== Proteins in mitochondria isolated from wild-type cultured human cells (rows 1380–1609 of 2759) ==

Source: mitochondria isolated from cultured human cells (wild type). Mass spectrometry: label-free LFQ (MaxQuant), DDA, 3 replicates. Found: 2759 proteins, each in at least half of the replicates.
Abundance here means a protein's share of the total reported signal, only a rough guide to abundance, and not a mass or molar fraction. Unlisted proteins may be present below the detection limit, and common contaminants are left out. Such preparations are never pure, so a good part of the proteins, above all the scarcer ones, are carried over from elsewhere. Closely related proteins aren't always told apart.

1380. PLEC Plectin  80 ppm, annotated in: cytoplasm and cytoskeleton
1381. SRPK1 SRSF protein kinase 1  80 ppm, annotated in: cytoplasm and nucleus
1382. NUP160 Nuclear pore complex protein Nup160  79 ppm, annotated in: nucleus and nuclear pore complex
1383. TIMM17B Mitochondrial import inner membrane translocase subunit Tim17-B  79 ppm, annotated in: mitochondrion
1384. NAA25 N-alpha-acetyltransferase 25, NatB auxiliary subunit  79 ppm, annotated in: cytoplasm
1385. QARS1 Glutamine--tRNA ligase  79 ppm, annotated in: cytoplasm and cytosol
1386. ELOB Elongin-B  79 ppm, annotated in: nucleus
1387. EIF4E Eukaryotic translation initiation factor 4E  79 ppm, annotated in: cytoplasm and p-body
1388. MTREX Exosome RNA helicase MTR4  78 ppm, annotated in: nucleus and nucleoplasm
1389. EFNB1 Ephrin-B1  78 ppm, annotated in: cell membrane and membrane raft
1390. RAB3GAP2 Rab3 GTPase-activating protein non-catalytic subunit  78 ppm, annotated in: cytoplasm and endoplasmic reticulum
1391. EMC8 ER membrane protein complex subunit 8  78 ppm, annotated in: endoplasmic reticulum
1392. SCFD1 Sec1 family domain-containing protein 1  78 ppm, annotated in: cytoplasm and endoplasmic reticulum
1393. STUB1 E3 ubiquitin-protein ligase CHIP  78 ppm, annotated in: cytoplasm and nucleus
1394. STX8 Syntaxin-8  77 ppm, annotated in: membrane
1395. ANKLE2 Ankyrin repeat and LEM domain-containing protein 2  77 ppm, annotated in: endoplasmic reticulum
1396. VAMP8 Vesicle-associated membrane protein 8  77 ppm, annotated in: lysosome and early endosome membrane
1397. ADD3 Gamma-adducin  77 ppm, annotated in: cytoplasm and cytoskeleton
1398. UBE2S Ubiquitin-conjugating enzyme E2 S  77 ppm
1399. SCAMP1 Secretory carrier-associated membrane protein 1  77 ppm, annotated in: Golgi and recycling endosome membrane
1400. CTSA Lysosomal protective protein  77 ppm, annotated in: lysosome
1401. COPA Coatomer subunit alpha  77 ppm, annotated in: cytoplasm and Golgi
1402. PVR Poliovirus receptor  77 ppm, annotated in: cell membrane and secreted
1403. EIF3K Eukaryotic translation initiation factor 3 subunit K  76 ppm, annotated in: nucleus and cytoplasm
1404. EIF3F Eukaryotic translation initiation factor 3 subunit F  76 ppm, annotated in: cytoplasm
1405. COQ8B Atypical kinase COQ8B, mitochondrial  76 ppm, annotated in: mitochondrion and cytoplasm
1406. MRPL54 Large ribosomal subunit protein mL54  76 ppm, annotated in: mitochondrion
1407. TICAM2/TMED7 TIR domain-containing adapter molecule 2  76 ppm, annotated in: cytoplasm and Golgi
1408. YWHAH 14-3-3 protein eta  76 ppm
1409. FKBP1A Peptidyl-prolyl cis-trans isomerase FKBP1A  76 ppm, annotated in: cytoplasm and cytosol
1410. HPRT1 Hypoxanthine-guanine phosphoribosyltransferase  76 ppm, annotated in: cytoplasm
1411. TMEM30A Cell cycle control protein 50A  76 ppm, annotated in: membrane and cell membrane
1412. PDLIM5 PDZ and LIM domain protein 5  76 ppm, annotated in: postsynaptic density and presynapse
1413. ROMO1 Reactive oxygen species modulator 1  75 ppm, seen in 2 of 3, annotated in: mitochondrion
1414. SMPD4 Sphingomyelin phosphodiesterase 4  75 ppm, annotated in: endoplasmic reticulum and Golgi
1415. DOCK7 Dedicator of cytokinesis protein 7  75 ppm, annotated in: cell projection and axon
1416. EIF1AX/EIF1AY Eukaryotic translation initiation factor 1A, X-chromosomal  75 ppm, annotated in: cytoplasm
1417. TRA2B Transformer-2 protein homolog beta  75 ppm, annotated in: nucleus
1418. DDX50 ATP-dependent RNA helicase DDX50  75 ppm, annotated in: nucleus and nucleolus
1419. SSB Lupus La protein  75 ppm, annotated in: nucleus
1420. ATP6V1E1 V-type proton ATPase subunit E 1  75 ppm, annotated in: apical cell membrane and cytoplasmic vesicle
1421. PUF60 Poly(U)-binding-splicing factor PUF60  75 ppm, annotated in: nucleus
1422. FLAD1 FAD synthase  75 ppm, annotated in: mitochondrion and cytoplasm
1423. ENAH Protein enabled homolog  74 ppm, annotated in: cytoplasm and cytoskeleton
1424. BAIAP2 BAR/IMD domain-containing adapter protein 2  74 ppm, annotated in: cytoplasm and membrane
1425. TRMU Mitochondrial tRNA-specific 2-thiouridylase 1  74 ppm, annotated in: mitochondrion
1426. PELP1 Proline-, glutamic acid- and leucine-rich protein 1  74 ppm, annotated in: nucleus and nucleolus
1427. TBC1D10B TBC1 domain family member 10B  74 ppm, annotated in: cytoplasm and cell membrane
1428. MRPS11 Small ribosomal subunit protein uS11m  74 ppm, annotated in: mitochondrion
1429. SAP18 Histone deacetylase complex subunit SAP18  74 ppm, annotated in: nucleus and cytoplasm
1430. STRBP Spermatid perinuclear RNA-binding protein  74 ppm, annotated in: cytoplasm
1431. LETMD1 LETM1 domain-containing protein 1  74 ppm, annotated in: mitochondrion and nucleus
1432. PCYOX1 Prenylcysteine oxidase 1  73 ppm, annotated in: lysosome
1433. FKBP2 Peptidyl-prolyl cis-trans isomerase FKBP2  73 ppm, annotated in: endoplasmic reticulum
1434. ARHGDIA Rho GDP-dissociation inhibitor 1  73 ppm, annotated in: cytoplasm
1435. CLTA Clathrin light chain A  73 ppm, annotated in: cytoplasmic vesicle membrane and membrane
1436. EML4 Echinoderm microtubule-associated protein-like 4  73 ppm, annotated in: cytoplasm and cytoskeleton
1437. RAB5A Ras-related protein Rab-5A  73 ppm, annotated in: cell membrane and early endosome membrane
1438. EIF3I Eukaryotic translation initiation factor 3 subunit I  73 ppm, annotated in: cytoplasm
1439. UBE2V2 Ubiquitin-conjugating enzyme E2 variant 2  73 ppm
1440. NLN Neurolysin, mitochondrial  73 ppm, annotated in: mitochondrion and cytoplasm
1441. TMEM70 Transmembrane protein 70, mitochondrial  73 ppm, seen in 2 of 3, annotated in: mitochondrion
1442. ARHGEF2 Rho guanine nucleotide exchange factor 2  73 ppm, annotated in: cytoplasm and cytoskeleton
1443. SNX2 Sorting nexin-2  73 ppm, annotated in: early endosome membrane and cell projection
1444. LNPEP Leucyl-cystinyl aminopeptidase  73 ppm, annotated in: cell membrane and secreted
1445. XPNPEP3 Xaa-Pro aminopeptidase 3  72 ppm, annotated in: mitochondrion and cytoplasm
1446. EDC3 Enhancer of mRNA-decapping protein 3  72 ppm, annotated in: cytoplasm and p-body
1447. AKR7A2 Aflatoxin B1 aldehyde reductase member 2  72 ppm, annotated in: mitochondrion and Golgi
1448. UBXN4 UBX domain-containing protein 4  72 ppm, annotated in: endoplasmic reticulum and nucleus
1449. TFB2M Dimethyladenosine transferase 2, mitochondrial  72 ppm, annotated in: mitochondrion
1450. SDHD Succinate dehydrogenase [ubiquinone] cytochrome b small subunit, mitochondrial  72 ppm, annotated in: mitochondrion
1451. NME4 Nucleoside diphosphate kinase, mitochondrial  71 ppm, annotated in: mitochondrion
1452. SDF2L1 Stromal cell-derived factor 2-like protein 1  71 ppm, annotated in: endoplasmic reticulum
1453. MRPL32 Large ribosomal subunit protein bL32m  71 ppm, annotated in: mitochondrion
1454. THOC1 THO complex subunit 1  71 ppm, annotated in: nucleus and nucleoplasm
1455. EIF5 Eukaryotic translation initiation factor 5  71 ppm, annotated in: cytoplasm
1456. EIF5B Eukaryotic translation initiation factor 5B  71 ppm, annotated in: cytoplasm
1457. BAIAP2L1 BAR/IMD domain-containing adapter protein 2-like 1  71 ppm, annotated in: cytoplasm and cytoskeleton
1458. BAG6 Large proline-rich protein BAG6  71 ppm, annotated in: cytoplasm and cytosol
1459. TMEM106B Transmembrane protein 106B  71 ppm, annotated in: late endosome membrane and lysosome
1460. NHERF2 Na(+)/H(+) exchange regulatory cofactor NHE-RF2  71 ppm, annotated in: endomembrane system and nucleus
1461. RPL28 Large ribosomal subunit protein eL28  70 ppm, annotated in: cytoplasm
1462. NARS2 Asparaginyl-tRNA synthetase  70 ppm, annotated in: mitochondrion
1463. RAB23 Ras-related protein Rab-23  70 ppm, annotated in: cell membrane and cytoplasm
1464. LARS1 Leucine--tRNA ligase, cytoplasmic  70 ppm, annotated in: cytoplasm
1465. HIP1R Huntingtin-interacting protein 1-related protein  70 ppm, annotated in: cytoplasm and perinuclear region
1466. SEPHS1 Selenide, water dikinase 1  70 ppm, annotated in: cell membrane and nucleus
1467. MRPL51 Large ribosomal subunit protein mL51  70 ppm, annotated in: mitochondrion
1468. RFC2 Replication factor C subunit 2  70 ppm, annotated in: nucleus
1469. CLCC1 Chloride channel CLIC-like protein 1  69 ppm, annotated in: endoplasmic reticulum
1470. CSNK1G3/CSNK1G2 Casein kinase I isoform gamma-3  69 ppm, annotated in: cytoplasm
1471. GUK1 Guanylate kinase  69 ppm, annotated in: photoreceptor inner segment and cytoplasm
1472. SLC27A2 Long-chain fatty acid transport protein 2  69 ppm, annotated in: endoplasmic reticulum and peroxisome
1473. SPINT2 Kunitz-type protease inhibitor 2  69 ppm, annotated in: cell membrane and cytoplasm
1474. CLIC1 Chloride intracellular channel protein 1  69 ppm, annotated in: nucleus and cytoplasm
1475. SMARCE1 SWI/SNF-related matrix-associated actin-dependent regulator of chromatin subfamily E member 1  69 ppm, annotated in: nucleus
1476. IDI1 Isopentenyl-diphosphate Delta-isomerase 1  69 ppm, annotated in: peroxisome
1477. SYMPK Symplekin  69 ppm, annotated in: cytoplasm and cytoskeleton
1478. ISOC2 Isochorismatase domain-containing protein 2  69 ppm, seen in 2 of 3, annotated in: cytoplasm and nucleus
1479. SLIT2 Slit homolog 2 protein  69 ppm, annotated in: secreted
1480. TNPO1 Transportin-1  69 ppm, annotated in: cytoplasm and nucleus
1481. SUMF2 Inactive C-alpha-formylglycine-generating enzyme 2  69 ppm, annotated in: endoplasmic reticulum
1482. PPP2CA/PPP2CB Serine/threonine-protein phosphatase 2A catalytic subunit alpha isoform  69 ppm, annotated in: cytoplasm and nucleus
1483. GSPT1/GSPT2 Eukaryotic peptide chain release factor GTP-binding subunit ERF3A  69 ppm
1484. MAIP1 m-AAA protease-interacting protein 1, mitochondrial  69 ppm, annotated in: mitochondrion
1485. SAFB2 Scaffold attachment factor B2  69 ppm, annotated in: cytoplasm and nucleus
1486. MICOS13 MICOS complex subunit MIC13  69 ppm, annotated in: mitochondrion
1487. HINT1 Adenosine 5'-monophosphoramidase HINT1  68 ppm, annotated in: cytoplasm and nucleus
1488. CUL4B Cullin-4B  68 ppm, annotated in: cytoplasm and nucleus
1489. SLC25A15 Mitochondrial ornithine transporter 1  68 ppm, annotated in: mitochondrion
1490. SAR1A Small COPII coat GTPase SAR1A  68 ppm, annotated in: endoplasmic reticulum and Golgi
1491. DUT Deoxyuridine 5'-triphosphate nucleotidohydrolase, mitochondrial  68 ppm, annotated in: nucleus and mitochondrion
1492. PHF5A PHD finger-like domain-containing protein 5A  68 ppm, annotated in: nucleus
1493. SARM1 NAD(+) hydrolase SARM1  68 ppm, annotated in: cytoplasm and cell projection
1494. TPD52L2 Tumor protein D54  68 ppm
1495. EIF2S1 Eukaryotic translation initiation factor 2 subunit 1  68 ppm, annotated in: cytoplasm and stress granule
1496. SCAMP2 Secretory carrier-associated membrane protein 2  68 ppm, annotated in: Golgi and recycling endosome membrane
1497. DDX6 Probable ATP-dependent RNA helicase DDX6  68 ppm, annotated in: cytoplasm and p-body
1498. LUC7L3 Luc7-like protein 3  67 ppm, annotated in: nucleus
1499. TRUB1 Pseudouridylate synthase TRUB1  67 ppm, annotated in: nucleus and cytoplasm
1500. MRE11 Double-strand break repair protein MRE11  67 ppm, annotated in: nucleus and chromosome
1501. BAG2 BAG family molecular chaperone regulator 2  67 ppm
1502. SF3A2 Splicing factor 3A subunit 2  67 ppm, annotated in: nucleus
1503. GPX1 Glutathione peroxidase 1  67 ppm, annotated in: cytoplasm and mitochondrion
1504. ZNF512 Zinc finger protein 512  67 ppm, annotated in: nucleus
1505. RRP12 RRP12-like protein  67 ppm, annotated in: nucleus and nucleolus
1506. NENF Neudesin  67 ppm, annotated in: secreted and extracellular space
1507. M6PR Cation-dependent mannose-6-phosphate receptor  66 ppm, annotated in: lysosome
1508. SIN3A Paired amphipathic helix protein Sin3a  66 ppm, annotated in: nucleus and nucleolus
1509. UBAP2L Ubiquitin-associated protein 2-like  66 ppm, annotated in: nucleus and chromosome
1510. OGT UDP-N-acetylglucosamine--peptide N-acetylglucosaminyltransferase 110 kDa subunit  66 ppm, annotated in: nucleus and cytoplasm
1511. HS2ST1 Heparan sulfate 2-O-sulfotransferase 1  66 ppm, annotated in: Golgi
1512. HSCB Iron-sulfur cluster co-chaperone protein HscB  66 ppm, annotated in: cytoplasm and mitochondrion
1513. DCAKD Dephospho-CoA kinase domain-containing protein  66 ppm
1514. ECHDC1 Ethylmalonyl-CoA decarboxylase  66 ppm, annotated in: cytoplasm and cytosol
1515. UQCC2 Ubiquinol-cytochrome c reductase complex assembly factor 2  66 ppm, annotated in: mitochondrion
1516. GFER FAD-linked sulfhydryl oxidase ALR  66 ppm, annotated in: mitochondrion and cytoplasm
1517. RP2 Protein XRP2  66 ppm, annotated in: cell membrane and cell projection
1518. PPP1CA Serine/threonine-protein phosphatase PP1-alpha catalytic subunit  66 ppm, annotated in: cytoplasm and nucleus
1519. CPSF6 Cleavage and polyadenylation specificity factor subunit 6  66 ppm, annotated in: nucleus and nucleoplasm
1520. SEC23A Protein transport protein Sec23A  65 ppm, annotated in: cytoplasmic vesicle and copii-coated vesicle membrane
1521. USP9X Ubiquitin carboxyl-terminal hydrolase 9X  65 ppm, annotated in: cytoplasm and cytosol
1522. TEX264 Testis-expressed protein 264  65 ppm, annotated in: endoplasmic reticulum and cytoplasmic vesicle
1523. MTARC2 Mitochondrial amidoxime reducing component 2  65 ppm, annotated in: mitochondrion and peroxisome
1524. MAP4K4 Mitogen-activated protein kinase kinase kinase kinase 4  65 ppm, annotated in: cytoplasm
1525. MTIF2 Translation initiation factor IF-2, mitochondrial  65 ppm, annotated in: mitochondrion
1526. FDX2 Ferredoxin-2, mitochondrial  65 ppm, annotated in: mitochondrion
1527. L2HGDH L-2-hydroxyglutarate dehydrogenase, mitochondrial  65 ppm, annotated in: mitochondrion
1528. ABI1 Abl interactor 1  64 ppm, annotated in: cytoplasm and nucleus
1529. NCBP1 Nuclear cap-binding protein subunit 1  64 ppm, annotated in: nucleus and cytoplasm
1530. RPL37A Large ribosomal subunit protein eL43  64 ppm, annotated in: cytoplasm
1531. HACL1 2-hydroxyacyl-CoA lyase 1  64 ppm, annotated in: peroxisome
1532. PNP Purine nucleoside phosphorylase  64 ppm, annotated in: cytoplasm
1533. SEC13 Protein SEC13 homolog  64 ppm, annotated in: cytoplasmic vesicle and copii-coated vesicle membrane
1534. GFM2 Ribosome-releasing factor 2, mitochondrial  64 ppm, annotated in: mitochondrion
1535. WDR1 WD repeat-containing protein 1  64 ppm, annotated in: cytoplasm and cytoskeleton
1536. PIN1 Peptidyl-prolyl cis-trans isomerase NIMA-interacting 1  64 ppm, annotated in: nucleus and cytoplasm
1537. ANXA5 Annexin A5  64 ppm
1538. MESD LRP chaperone MESD  64 ppm, annotated in: endoplasmic reticulum
1539. THRAP3 Thyroid hormone receptor-associated protein 3  63 ppm, annotated in: nucleus and nucleoplasm
1540. GTF2F2 General transcription factor IIF subunit 2  63 ppm, annotated in: nucleus
1541. GRPEL2 GrpE protein homolog 2, mitochondrial  63 ppm, annotated in: mitochondrion
1542. DYNLL1 Dynein light chain 1, cytoplasmic  63 ppm, annotated in: cytoplasm and cytoskeleton
1543. DNAJC10 DnaJ homolog subfamily C member 10  63 ppm, annotated in: endoplasmic reticulum
1544. SON Protein SON  63 ppm, annotated in: nucleus
1545. PIGT GPI-anchor transamidase component PIGT  63 ppm, annotated in: endoplasmic reticulum
1546. ARCN1 Coatomer subunit delta  62 ppm, annotated in: cytoplasm and Golgi
1547. PI4KA Phosphatidylinositol 4-kinase alpha  62 ppm, annotated in: cytoplasm and cell membrane
1548. MRPL20 Large ribosomal subunit protein bL20m  62 ppm, annotated in: mitochondrion
1549. AP1M1 AP-1 complex subunit mu-1  62 ppm, annotated in: Golgi and cytoplasmic vesicle
1550. SRP9 Signal recognition particle 9 kDa protein  62 ppm, annotated in: cytoplasm
1551. QTRT2 Queuine tRNA-ribosyltransferase accessory subunit 2  62 ppm, seen in 2 of 3, annotated in: cytoplasm and mitochondrion
1552. TMCO1 Calcium load-activated calcium channel  62 ppm, annotated in: endoplasmic reticulum and Golgi
1553. SIGMAR1 Sigma non-opioid intracellular receptor 1  62 ppm, annotated in: nucleus and cytoplasmic vesicle
1554. KYAT3 Kynurenine--oxoglutarate transaminase 3  62 ppm
1555. ARPC2 Actin-related protein 2/3 complex subunit 2  62 ppm, annotated in: cytoplasm and cytoskeleton
1556. ARMC10 Armadillo repeat-containing protein 10  62 ppm, annotated in: endoplasmic reticulum and mitochondrion
1557. TPM4 Tropomyosin alpha-4 chain  62 ppm, annotated in: cytoplasm and cytoskeleton
1558. ENPP1 Ectonucleotide pyrophosphatase/phosphodiesterase family member 1  61 ppm, annotated in: cell membrane and basolateral cell membrane
1559. CD55 Complement decay-accelerating factor  61 ppm, annotated in: cell membrane and secreted
1560. SLC29A1 Equilibrative nucleoside transporter 1  61 ppm, annotated in: basolateral cell membrane and apical cell membrane
1561. MICU1 Calcium uptake protein 1, mitochondrial  61 ppm, annotated in: mitochondrion
1562. IGF2BP2 Insulin-like growth factor 2 mRNA-binding protein 2  61 ppm, annotated in: nucleus and cytoplasm
1563. OLA1 Obg-like ATPase 1  61 ppm, annotated in: cytoplasm and nucleus
1564. STIM1 Stromal interaction molecule 1  61 ppm, annotated in: cell membrane and endoplasmic reticulum
1565. BCAS2 Pre-mRNA-splicing factor SPF27  61 ppm, annotated in: nucleus and nucleolus
1566. CSTB Cystatin-B  61 ppm, annotated in: cytoplasm and nucleus
1567. GATAD2A Transcriptional repressor p66-alpha  60 ppm, annotated in: nucleus and chromosome
1568. GEMIN5 Gem-associated protein 5  60 ppm, annotated in: nucleus and nucleoplasm
1569. ACAA1 3-ketoacyl-CoA thiolase, peroxisomal  60 ppm, annotated in: peroxisome
1570. GLRX3 Glutaredoxin-3  60 ppm, annotated in: cytoplasm and cytosol
1571. ADAM9 Disintegrin and metalloproteinase domain-containing protein 9  60 ppm, annotated in: cell membrane and secreted
1572. PAK2 Serine/threonine-protein kinase PAK 2  60 ppm, annotated in: cytoplasm and nucleus
1573. BCL2L2/PABPN1 Bcl-2-like protein 2  60 ppm, annotated in: mitochondrion
1574. ERBIN Erbin  60 ppm, annotated in: cell junction and hemidesmosome
1575. MIA2 Melanoma inhibitory activity protein 2  60 ppm, annotated in: endoplasmic reticulum
1576. PREB Guanine nucleotide-exchange factor SEC12  60 ppm, annotated in: endoplasmic reticulum and nucleus
1577. B4GAT1 Beta-1,4-glucuronyltransferase 1  60 ppm, annotated in: Golgi
1578. CHAMP1 Chromosome alignment-maintaining phosphoprotein 1  59 ppm, annotated in: nucleus and chromosome
1579. RPS29 Small ribosomal subunit protein uS14  59 ppm, annotated in: cytoplasm and cytosol
1580. EMC4 ER membrane protein complex subunit 4  59 ppm, annotated in: endoplasmic reticulum
1581. GTPBP3 5-taurinomethyluridine-[tRNA] synthase subunit GTPB3, mitochondrial  59 ppm, annotated in: mitochondrion and cytoplasm
1582. COPS2 COP9 signalosome complex subunit 2  59 ppm, annotated in: cytoplasm and nucleus
1583. AP3D1 AP-3 complex subunit delta-1  59 ppm, annotated in: cytoplasm and Golgi
1584. EXTL3 Exostosin-like 3  59 ppm, annotated in: endoplasmic reticulum and Golgi
1585. PRKAR2A cAMP-dependent protein kinase type II-alpha regulatory subunit  59 ppm, annotated in: cytoplasm and cell membrane
1586. TM9SF4 Transmembrane 9 superfamily member 4  59 ppm, annotated in: membrane and Golgi
1587. VMP1 Vacuole membrane protein 1  59 ppm, annotated in: endoplasmic reticulum and cell membrane
1588. BAX Apoptosis regulator BAX  59 ppm, annotated in: mitochondrion and cytoplasm
1589. LYRM4 LYR motif-containing protein 4  59 ppm, annotated in: mitochondrion and nucleus
1590. SGSH N-sulphoglucosamine sulphohydrolase  59 ppm, annotated in: lysosome
1591. TFB1M Dimethyladenosine transferase 1, mitochondrial  58 ppm, annotated in: mitochondrion
1592. MBD3 Methyl-CpG-binding domain protein 3  58 ppm, annotated in: nucleus and chromosome
1593. LRRC47 Leucine-rich repeat-containing protein 47  58 ppm
1594. GTPBP4 GTP-binding protein 4  58 ppm, annotated in: nucleus and nucleolus
1595. SARS1 Serine--tRNA ligase, cytoplasmic  58 ppm, annotated in: cytoplasm and nucleus
1596. CSNK2B Casein kinase II subunit beta  58 ppm, annotated in: nucleus
1597. CENPV Centromere protein V  58 ppm, annotated in: chromosome and centromere
1598. FIBP Acidic fibroblast growth factor intracellular-binding protein  58 ppm, annotated in: nucleus and endomembrane system
1599. SMIM11 Small integral membrane protein 11  58 ppm, annotated in: membrane
1600. GK2 Glycerol kinase 2  58 ppm, seen in 2 of 3, annotated in: mitochondrion and cytoplasm
1601. DKC1 H/ACA ribonucleoprotein complex subunit DKC1  58 ppm, annotated in: nucleus and nucleolus
1602. WDR36 WD repeat-containing protein 36  58 ppm, seen in 2 of 3, annotated in: nucleus and nucleolus
1603. TDRKH Tudor and KH domain-containing protein  57 ppm, annotated in: cytoplasm and mitochondrion
1604. MAGOHB/MAGOH Protein mago nashi homolog 2  57 ppm, annotated in: nucleus
1605. MIEF1 Mitochondrial ribosome and complex I assembly factor AltMIEF1  57 ppm, annotated in: mitochondrion
1606. MRPL14 Large ribosomal subunit protein uL14m  57 ppm, annotated in: mitochondrion
1607. PREPL Prolyl endopeptidase-like  57 ppm, annotated in: cytoplasm and cytosol
1608. SF1 Splicing factor 1  57 ppm, annotated in: nucleus
1609. TMX3 Protein disulfide-isomerase TMX3  57 ppm, annotated in: endoplasmic reticulum